**Cer 18:1;O2/16:0;O**

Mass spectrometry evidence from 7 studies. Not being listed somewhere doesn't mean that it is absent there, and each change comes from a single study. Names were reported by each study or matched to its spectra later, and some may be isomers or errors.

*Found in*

• ear skin (Mus musculus): 2 studies
• blood plasma (Homo sapiens): 1 study
• cerebrospinal fluid (Homo sapiens): 1 study
• Jurkat cells (Homo sapiens): 1 study
• activated T cell blasts (Homo sapiens): 1 study
• feces (Mus musculus): 1 study
• kidney (Mus musculus): 1 study
• small intestine (Mus musculus): 1 study
• lung (Mus musculus): 1 study

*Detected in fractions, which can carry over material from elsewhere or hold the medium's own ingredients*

• corpus luteum, lipid droplets (Bos taurus): 1 study

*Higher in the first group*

• human T cell blasts activated in vitro from peripheral blood mononuclear cells with IL-2 and PHA; bacterial sphingomyelinase (3 h) vs untreated: 2.5x (n=5)
• ear skin of mice at 8 weeks of age; Spade vs wild type at 8 weeks: 2.1x (n=4)
• ear skin of mice at 10 weeks of age; Spade vs wild type at 10 weeks: 2.7x (n=3)
• human Jurkat T cells; bacterial sphingomyelinase (3 h) vs untreated: 1.7x (n=5)